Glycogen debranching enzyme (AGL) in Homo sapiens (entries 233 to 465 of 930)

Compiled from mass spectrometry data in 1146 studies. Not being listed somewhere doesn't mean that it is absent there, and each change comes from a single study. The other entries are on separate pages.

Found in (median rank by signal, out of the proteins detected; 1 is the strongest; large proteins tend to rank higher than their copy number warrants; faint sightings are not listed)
* blood platelets	rank 1100 of 3700 (2 studies, 550 to 1700)
* HEL92.1.7 cells	rank 1400 of 5800 (1 study)
* UPMM3 cells	rank 1100 of 3200 (1 study)
* CD34+ hematopoietic stem/progenitor cells	rank 1600 of 7000 (1 study)
* thyroid gland	rank 1200 of 4100 (2 studies, 1100 to 1300)
* BT-20 cells	rank 1500 of 6000 (2 studies, 670 to 2300)
* GAMG cells	rank 1600 of 7000 (2 studies, 1000 to 2200)
* A549-ACE2 cells (Homo sapiens with Severe acute respiratory syndrome coronavirus 2)	rank 1500 of 5700 (2 studies, 1200 to 1700)
* valve interstitial cells	rank 1700 of 7600 (1 study)
* Panc 10.05 cells	rank 1400 of 5500 (1 study)
* KYSE-270 cells	rank 1800 of 8300 (1 study)
* ovarian tumor	rank 1700 of 7300 (3 studies, 1200 to 2700)
* B-ALL cells	rank 830 of 1800 (1 study)
* anterior lens capsule	rank 1400 of 5500 (1 study)
* surgical drain fluid	rank 800 of 1700 (1 study)
* iPSC-derived microglia	rank 1600 of 6700 (2 studies, 1100 to 2100)
* liver metastasis	rank 1600 of 7000 (1 study)
* stem cell-derived cerebral organoids	rank 1500 of 5600 (1 study)
* colon mucosa	rank 1200 of 3700 (4 studies, 970 to 1500)
* KM12C cells	rank 1600 of 6800 (1 study)
* prostate	rank 990 of 2500 (3 studies, 880 to 1200)
* DKFZ-BT40 cells	rank 1500 of 5600 (1 study)
* Calu-3 cells (Homo sapiens with Severe acute respiratory syndrome coronavirus 2)	rank 1700 of 7400 (4 studies, 800 to 3600)
* thoracic aorta	rank 1600 of 6800 (1 study)
* glioblastoma cells	rank 1600 of 6800 (4 studies, 940 to 2600)
* HCT116 cells	rank 1500 of 5700 (29 studies, middle half 950 to 2200)
* intestinal organoid monolayers (Homo sapiens with microbial community)	rank 1600 of 6300 (1 study)
* colorectal cancer organoids	rank 1600 of 6300 (2 studies, 700 to 2500)
* prostate cancer organoids	rank 1700 of 7100 (1 study)
* skin organoid epidermis	rank 1700 of 7100 (1 study)
* A549-ACE2 cells	rank 1500 of 5700 (2 studies, 1200 to 1800)
* iPSC-derived astrocytes (Homo sapiens with JC polyomavirus)	rank 1700 of 7600 (1 study)
* skeletal muscle myotubes	rank 1200 of 3400 (2 studies, 640 to 1700)
* platelets	rank 1200 of 3500 (5 studies, 590 to 2100)
* 92-1 cells	rank 1100 of 2900 (1 study)
* 1321N1 cells	rank 2100 of 11000 (1 study)
* HFFF-TERT fibroblasts	rank 1700 of 6900 (2 studies, 1400 to 2000)
* HT-29 cells	rank 1700 of 7100 (6 studies, 1000 to 2600)
* kidney tubules	rank 1400 of 5000 (1 study)
* LOUCY cells	rank 1200 of 3600 (1 study)
* NCI-H660 cells	rank 2000 of 9500 (1 study)
* temporal artery	rank 1300 of 4200 (1 study)
* H9 embryonic stem cells	rank 1400 of 4600 (1 study)
* induced pluripotent stem cells	rank 1800 of 7700 (14 studies, middle half 1100 to 2200)
* HaCaT cells (Homo sapiens with Human alphaherpesvirus 1)	rank 1600 of 5800 (1 study)
* SKOV3-IP1 cells	rank 1600 of 6300 (1 study)
* CHME3 cells	rank 1300 of 3800 (1 study)
* kidney endothelial cells	rank 1900 of 8500 (1 study)
* dentate gyrus	rank 1400 of 4900 (1 study)
* Jurkat cells	rank 1700 of 6500 (15 studies, middle half 1100 to 2000)
* intestinal epithelial cell monolayers	rank 1500 of 5500 (1 study)
* MCF10A cells	rank 1800 of 7200 (5 studies, 640 to 2500)
* Huh7 cells (Homo sapiens with Severe acute respiratory syndrome coronavirus 2)	rank 1600 of 5900 (2 studies)
* HEK293 cells	rank 1600 of 6000 (45 studies, middle half 1100 to 2200)
* substantia nigra	rank 1500 of 5000 (2 studies, 1100 to 1800)
* differentiated neurons	rank 1200 of 3200 (1 study)
* DAOY cells	rank 1600 of 5900 (2 studies, 1200 to 2000)
* cancer-associated fibroblasts	rank 1700 of 6700 (2 studies, 1600 to 1900)
* embryonic stem cells	rank 1800 of 7200 (5 studies, 620 to 2300)
* paraganglioma	rank 1200 of 3500 (1 study)
* fibroblasts (Homo sapiens with human cytomegalovirus)	rank 1700 of 6600 (1 study)
* C1R cells	rank 1000 of 2200 (1 study)
* Ramos cells	rank 1400 of 4500 (5 studies, 1000 to 1600)
* colon	rank 1400 of 4400 (7 studies, 400 to 2500)
* nasal secretions	rank 800 of 1400 (1 study)
* air-liquid interface bronchial epithelial cultures (Homo sapiens with Rhinovirus C)	rank 940 of 1900 (1 study)
* mesenchymal stem cells	rank 1700 of 6300 (3 studies, 1600 to 2100)
* white matter	rank 1300 of 3600 (3 studies, 370 to 1700)
* foreskin fibroblasts	rank 1800 of 7200 (1 study)
* cerebellum	rank 1300 of 3700 (5 studies, 450 to 1800)
* SET-2 cells	rank 1700 of 5900 (1 study)
* QBI-293 cells	rank 1800 of 7000 (1 study)
* PSN1 cells	rank 2100 of 8900 (1 study)
* occipital cortex	rank 1400 of 3800 (1 study)
* BT-549 cells	rank 1800 of 7000 (3 studies, 1600 to 2500)
* keratinocytes	rank 1400 of 4200 (4 studies, 970 to 2800)
* cerebral organoids	rank 1700 of 6100 (7 studies, 360 to 2700)
* iPSC-derived cortical neurons	rank 1600 of 5500 (2 studies, 680 to 2600)
* Flp-In 293 cells	rank 1900 of 7700 (1 study)
* Flp-In T-REx 293 cells	rank 2000 of 8300 (1 study)
* bone marrow plasma cells	rank 1700 of 5900 (1 study)
* OECM-1 cells	rank 1800 of 6700 (1 study)
* induced neurons	rank 1900 of 7600 (3 studies, 1600 to 2400)
* 22Rv1 cells	rank 1600 of 5100 (8 studies, middle half 1300 to 1700)
* HFFF-TERT fibroblasts (Homo sapiens with Vaccinia virus)	rank 1800 of 6900 (2 studies, 1500 to 2200)
* mature monocyte-derived dendritic cells (Homo sapiens with human herpesvirus 1)	rank 1400 of 3800 (1 study)
* skin	rank 1300 of 3400 (9 studies, middle half 1100 to 1500)
* bone marrow mesenchymal stromal cells	rank 1500 of 4800 (2 studies, 1200 to 1800)
* AsPC-1 cells	rank 1600 of 5300 (2 studies, 1600 to 1700)
* brain endothelial cells	rank 2100 of 8500 (1 study)
* trigeminal ganglion	rank 1100 of 2300 (1 study)
* A549 cells (Homo sapiens with Influenza B virus)	rank 1600 of 5300 (1 study)
* enteroids	rank 1800 of 6300 (1 study)
* Merkel cell carcinoma xenograft tumor (Homo sapiens with Mus musculus)	rank 2300 of 11000 (1 study)
* N/TERT keratinocytes	rank 1500 of 4700 (1 study)
* pancreatic islets	rank 1500 of 4700 (3 studies, 1100 to 1900)
* NCI-H929 cells	rank 2100 of 8500 (1 study)
* HFFF-TERT fibroblasts (Homo sapiens with human cytomegalovirus)	rank 1700 of 5800 (1 study)
* colon submucosa/wall	rank 1200 of 3000 (1 study)
* CHLA-266 cells	rank 1200 of 2700 (1 study)
* ARPE-19 cells	rank 1900 of 6600 (2 studies, 1200 to 2500)
* intervertebral disc	rank 850 of 1400 (1 study)
* H460 cells	rank 1900 of 6500 (1 study)
* ChiPS4 cells	rank 1400 of 3900 (1 study)
* gingival crevicular fluid (Homo sapiens with microbial community)	rank 1100 of 2500 (1 study)
* HUVEC-CS cells	rank 1800 of 5900 (1 study)
* SKM-1 cells	rank 1800 of 6000 (1 study)
* HMy2.C1R cells	rank 2000 of 7700 (1 study)
* SW1463 cells	rank 2200 of 8600 (1 study)
* A549 cells (Homo sapiens with Simian adenovirus Y25 with Severe acute respiratory syndrome coronavirus 2)	rank 1900 of 6400 (1 study)
* parietal cortex	rank 1400 of 3700 (1 study)
* adrenal gland	rank 1900 of 6300 (3 studies, 1900 to 2000)
* NT2-D1 cells	rank 1600 of 4800 (1 study)
* SD-1 cells	rank 1800 of 5700 (1 study)
* BxPC-3 cells	rank 1400 of 3400 (2 studies)
* intestine	rank 1200 of 2600 (1 study)
* T-REx-293 cells	rank 2000 of 7100 (2 studies, 1300 to 2700)
* giant cell tumor of bone cells	rank 2000 of 7000 (1 study)
* SK-N-BE(2) cells (Homo sapiens with Human alphaherpesvirus 3)	rank 1800 of 5600 (1 study)
* K562 cells	rank 1800 of 5900 (23 studies, middle half 1000 to 2300)
* oral squamous cell carcinoma	rank 1600 of 4600 (1 study)
* pelvis bone marrow	rank 1800 of 5500 (1 study)
* PeTa cells	rank 1500 of 3700 (1 study)
* HaCaT cells	rank 2000 of 7100 (4 studies, 1600 to 2300)
* gastric cancer cell lines	rank 2100 of 7500 (1 study)
* glioblastoma tumor	rank 1400 of 3100 (1 study)
* melanoma	rank 2100 of 7300 (3 studies, 710 to 2300)
* granulosa cells	rank 1500 of 4000 (4 studies, 940 to 2000)
* tonsil	rank 1500 of 3600 (2 studies, 860 to 2100)
* OKF6/TERT1 cells	rank 1600 of 4100 (1 study)
* Expi293F cells	rank 1400 of 3400 (1 study)
* T24 cells	rank 2200 of 7700 (2 studies, 1500 to 2800)
* subcutaneous adipose tissue	rank 1500 of 3900 (3 studies, 1400 to 3000)
* dermis	rank 1200 of 2500 (2 studies, 1100 to 1300)
* SCC61 cells	rank 1400 of 3300 (1 study)
* T2 cells	rank 1700 of 4700 (1 study)
* prostate cancer cells	rank 2300 of 8400 (2 studies, 1500 to 3000)
* tear fluid	rank 1400 of 3100 (4 studies, 520 to 1600)
* ocular surface	rank 990 of 1600 (1 study)
* hepatic stellate cells	rank 2000 of 6400 (1 study)
* PL-21 cells	rank 1900 of 5700 (1 study)
* femoral artery	rank 1500 of 3600 (1 study)
* metastatic tumor	rank 1100 of 2100 (1 study)
* A431 cells	rank 2000 of 6200 (4 studies, 830 to 2700)
* HepaRG cells	rank 1200 of 2200 (3 studies, 500 to 1200)
* cardiac microtissue	rank 1400 of 3300 (1 study)
* LPS141 cells	rank 2100 of 6600 (1 study)
* SH-SY5Y cells	rank 2200 of 7500 (12 studies, middle half 1100 to 2600)
* pelvis	rank 1900 of 5400 (1 study)
* carotid atherosclerotic plaque	rank 1400 of 3000 (2 studies, 940 to 1800)
* myoblasts (Homo sapiens with Zika virus)	rank 1500 of 3300 (1 study)
* MCF7-TR cells	rank 1400 of 3100 (1 study)
* lung	rank 1900 of 5300 (6 studies, 640 to 2600)
* temporal lobe	rank 1600 of 3800 (1 study)
* SUP-T1 cells	rank 1400 of 3100 (1 study)
* KM12SM cells	rank 2100 of 6700 (1 study)
* Huh7 cells	rank 2200 of 7400 (9 studies, middle half 1600 to 2500)
* stem cell-derived islets	rank 1800 of 4700 (1 study)
* SK-OV-3 cells	rank 1800 of 4900 (2 studies, 1400 to 2200)
* carotid artery	rank 1200 of 2200 (1 study)
* SK-N-BE(2) cells	rank 2100 of 6600 (2 studies, 1700 to 2400)
* limbal epithelial stem cells	rank 1700 of 4100 (1 study)
* dermal fibroblasts	rank 2000 of 5700 (8 studies, middle half 1800 to 2600)
* pluripotent stem cells	rank 2000 of 5600 (1 study)
* OE33 cells	rank 1900 of 5500 (1 study)
* motor cortex	rank 1400 of 3000 (1 study)
* LNCaP cells	rank 2100 of 6300 (5 studies, 800 to 2900)
* SW480 cells	rank 2300 of 7400 (6 studies, 800 to 3700)
* KM12 cells	rank 2000 of 5500 (2 studies, 1200 to 2700)
* TIG-3 cells	rank 2200 of 6700 (1 study)
* lymphoma cell lines	rank 2500 of 9100 (1 study)
* infrarenal aorta	rank 1300 of 2300 (1 study)
* diffuse intrinsic pontine glioma cells	rank 1600 of 3800 (1 study)
* myoblasts	rank 1500 of 3400 (1 study)
* RCC4 cells	rank 2100 of 6300 (1 study)
* SW48 cells	rank 1500 of 3400 (1 study)
* SCC13 cells	rank 1800 of 4400 (1 study)
* lung tumor	rank 1800 of 4700 (5 studies, 680 to 3700)
* pericytes	rank 2200 of 6500 (1 study)
* epidermis	rank 1300 of 2400 (2 studies, 1200 to 1500)
* H1299 cells	rank 2300 of 7300 (3 studies, 2000 to 3200)
* skull bone marrow	rank 1800 of 4300 (1 study)
* BT-474 cells	rank 2100 of 5800 (4 studies, 660 to 2600)
* tumor pericytes	rank 2000 of 5600 (1 study)
* exocrine pancreas	rank 2100 of 5800 (2 studies, 1600 to 2500)
* MOLM-13 cells	rank 2100 of 5800 (3 studies, 1400 to 2600)
* AGS cells	rank 2200 of 6400 (2 studies, 1600 to 2800)
* HepG2 cells	rank 2200 of 6400 (18 studies, middle half 1500 to 2600)
* HBEC3-KT cells	rank 1900 of 4600 (1 study)
* skull	rank 1800 of 4200 (2 studies, 1500 to 2000)
* CaOV3 cells	rank 1900 of 5000 (1 study)
* patient-derived tumoroids	rank 2200 of 6600 (1 study)
* amygdala	rank 1100 of 1700 (1 study)
* lung alveoli	rank 1100 of 1700 (1 study)
* MCF-7 cells	rank 2200 of 6500 (18 studies, middle half 1900 to 2700)
* Hs 578T cells	rank 2100 of 5600 (2 studies, 1100 to 3000)
* 3D bone model	rank 1600 of 3300 (1 study)
* pancreatic stroma	rank 1200 of 2000 (1 study)
* U-87 MG cells	rank 2000 of 5200 (4 studies, 170 to 5100)
* adrenal medulla	rank 1400 of 2400 (1 study)
* MM.1S cells	rank 2300 of 7100 (2 studies, 2200 to 2500)
* lung adenocarcinoma cells	rank 2300 of 7100 (2 studies, 1500 to 3100)
* iPSC-derived neurons	rank 2300 of 6900 (5 studies, 1700 to 2500)
* WaGa cells (Homo sapiens with Merkel cell polyomavirus)	rank 1800 of 4200 (1 study)
* H1792 cells	rank 1500 of 2900 (1 study)
* induced regulatory T cells	rank 1700 of 3500 (1 study)
* DU145 cells	rank 2200 of 6200 (2 studies, 2000 to 2400)
* VCaP cells	rank 2200 of 6300 (2 studies, 1300 to 3200)
* CD8+ T cell clones	rank 1500 of 2800 (1 study)
* thrombus	rank 1200 of 1800 (2 studies, 790 to 1600)
* monocyte-derived macrophages	rank 2100 of 5700 (4 studies, 1800 to 3400)
* NIH:OVCAR-3 cells	rank 2000 of 4900 (1 study)
* BLM cells	rank 2500 of 7700 (1 study)
* epithelium overlying fibroblastic foci	rank 1400 of 2500 (1 study)
* U2OS cells	rank 2300 of 6400 (15 studies, middle half 1600 to 2400)
* CD8+ T cells	rank 1500 of 2600 (1 study)
* MDA-MB-231 cells	rank 2100 of 5700 (23 studies, middle half 1300 to 2900)
* SK-BR-3 cells	rank 2100 of 5600 (3 studies, 300 to 3200)
* MNT-1 cells	rank 2200 of 5800 (2 studies, 2100 to 2300)
* urinary bladder	rank 1900 of 4600 (1 study)
* neural stem cells	rank 2600 of 8400 (2 studies, 570 to 4700)
* vertebra	rank 2200 of 5700 (1 study)
* CCRF-CEM cells	rank 1700 of 3600 (1 study)
* U251 cells	rank 2400 of 6600 (2 studies, 1600 to 3100)
* testis	rank 2200 of 5700 (1 study)
* vertebra bone marrow	rank 2100 of 5400 (1 study)
* sputum	rank 1500 of 2600 (1 study)
* PEER cells	rank 1700 of 3400 (1 study)
* JHOC-5 cells	rank 2400 of 6900 (2 studies, 2200 to 2700)
* sensorimotor cortex	rank 1700 of 3200 (1 study)
* hTERT RPE-1 cells	rank 2500 of 7100 (3 studies, 2000 to 3200)
* olfactory mucosa	rank 1700 of 3300 (1 study)
* PC-3 cells	rank 2400 of 6600 (8 studies, middle half 2200 to 2900)